# PF3D7_0717100 – Macro domain-containing protein in Plasmodium falciparum

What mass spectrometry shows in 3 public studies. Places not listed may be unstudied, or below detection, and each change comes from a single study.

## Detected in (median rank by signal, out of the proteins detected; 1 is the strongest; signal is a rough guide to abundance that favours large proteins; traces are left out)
* asexual blood stage (Plasmodium falciparum with Homo sapiens)	rank 3700 of 5900 (1 study)

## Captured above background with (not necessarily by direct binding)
* PhIL1-BirA-GFP with biotin vs wild-type 3D7 with biotin, in streptavidin pull-downs from Plasmodium falciparum PfPhIL1-BirA-GFP blood-stage parasites vs streptavidin pull-downs from Plasmodium falciparum 3D7 blood-stage parasites: 2.4× (n=2)
* PfSAMS-GFP-BirA pull-down vs wild-type NF54 control pull-down, in streptavidin pull-downs from schizont-stage Plasmodium falciparum NF54 parasites cultured in human erythrocytes: quantified only in PfSAMS BioID (n=3)